## brx1 Ribosome biogenesis protein brx1, Schizosaccharomyces pombe

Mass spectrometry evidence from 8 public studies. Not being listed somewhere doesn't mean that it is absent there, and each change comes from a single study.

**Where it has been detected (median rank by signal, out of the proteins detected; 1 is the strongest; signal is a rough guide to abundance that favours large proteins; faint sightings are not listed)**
cultured cells: no. 990 of 2400 (4 studies, 720 to 1400)

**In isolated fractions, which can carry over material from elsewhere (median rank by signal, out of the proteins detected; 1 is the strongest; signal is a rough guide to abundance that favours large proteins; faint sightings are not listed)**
cultured cells, culture medium: no. 600 of 2800 (1 study)

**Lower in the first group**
Schizosaccharomyces pombe whole-cell lysates | phosphate-free medium for 4 h vs before starvation | 1.6x
Schizosaccharomyces pombe whole-cell lysates | phosphate-free medium for 8 h vs before starvation | 2.1x
Schizosaccharomyces pombe whole-cell lysates | phosphate-free medium for 12 h vs before starvation | 2.3x
Schizosaccharomyces pombe whole-cell lysates | phosphate-free medium for 24 h vs before starvation | 2.3x

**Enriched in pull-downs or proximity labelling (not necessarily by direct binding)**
anti-GFP pull-downs from fission yeast cells | Hap2-GFP pull-down vs untagged control | 6.5x (n=3)
Protein A pull-downs from Schizosaccharomyces pombe cells | Bin3-Protein A pull-down vs untagged control pull-down | quantified only in Bin3 bait (n=2)